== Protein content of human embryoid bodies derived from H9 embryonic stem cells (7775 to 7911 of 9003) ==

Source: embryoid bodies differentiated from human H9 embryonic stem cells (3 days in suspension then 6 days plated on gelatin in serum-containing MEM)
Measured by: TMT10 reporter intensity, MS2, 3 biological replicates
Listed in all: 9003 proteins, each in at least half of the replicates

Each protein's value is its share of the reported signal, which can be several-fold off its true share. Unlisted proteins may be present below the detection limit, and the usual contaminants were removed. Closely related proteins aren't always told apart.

symbol	amount (ppm)
SETD1B	6.6
WIPI1	6.6
POLE4	6.5
NAA20	6.5
GDAP1L1	6.5
BNIP3L	6.5
ZNF35	6.5
WWP1	6.5
LRCH1	6.5
ULK3	6.5
CCDC28A	6.5
RNF168	6.5
KIAA0586	6.5
CSGALNACT2	6.5
ZHX3	6.5
TEX30	6.5
TRPT1	6.5
SLC25A33	6.5
KCNN2	6.5
KLHL36	6.5
TGFBR2	6.4
ENTPD4	6.4
SLC22A17	6.4
FMNL1	6.4
ANKRD40	6.4
CRYBB3	6.4
SNAP47	6.4
NFYB	6.4
LRP10	6.4
ARL6IP6	6.4
ASTN2	6.4
STING1	6.4
HID1	6.4
ENTPD5	6.4
CPM	6.4
SP2	6.4
HMBOX1	6.4
JPH2	6.3
TENT2	6.3
RBM18	6.3
SEMA3F	6.3
VPS54	6.3
FBXO46	6.3
UBA7	6.3
WIPF1	6.3
PPP1R14B	6.3
MIB2	6.3
ZNF430	6.3
CHST3	6.3
UGT3A2	6.3
RIMKLB	6.3
FXYD7	6.3
CA5B	6.3
HYI	6.3
EFS	6.3
MGAT5	6.3
USF1	6.3
DXO	6.3
CEP152	6.3
SAPCD2	6.3
DYNC2I2	6.2
BTBD17	6.2
XYLT1	6.2
CBARP	6.2
DNAJB9	6.2
ALKBH7	6.2
ZNF654	6.2
NAPB	6.2
MAPT	6.2
C16orf87	6.2
CALHM5	6.2
CLK2	6.2
SESN1	6.2
RFTN2	6.1
ITPRIP	6.1
FPGS	6.1
COA1	6.1
ZFPM1	6.1
EFNB3	6.1
PIGH	6.1
PCDHA11/PCDHA12/PCDHA1/…	6.1
USP42	6.1
GGNBP2	6.1
RECQL4	6.1
TRAPPC14	6.1
GINM1	6.1
VWF	6.1
SUPT20H	6.1
THAP4	6.1
HERPUD1	6.1
SNAPC3	6.1
MDM1	6.1
MRPL18	6.1
CAPN15	6.1
RAP1GAP	6
COMTD1	6
CCND2	6
DPF1	6
PDE6B	6
ELMO3	6
TTC31	6
GCNT1	6
ZNF280D	6
FBH1	6
GNPTG	6
UBE3B	6
HACD1	6
NAA38	6
ZNF625	6
FANCF	6
CRY1	5.9
FAN1	5.9
LRRC8C	5.9
RAB38	5.9
LIAS	5.9
TAF11	5.9
MADD	5.9
ROMO1	5.9
STK11	5.9
LCOR	5.9
UNC5B	5.9
TIGD2	5.9
CLDND1	5.9
KCT2	5.9
IFT46	5.9
DEPDC5	5.8
AP5B1	5.8
EFCAB14	5.8
SELENOM	5.8
NCCRP1	5.8
PRMT2	5.8
MARCHF5	5.8
CTDSP1	5.8
CASP10	5.8
PROSER2	5.8
ZNF445	5.8
SLC25A44	5.8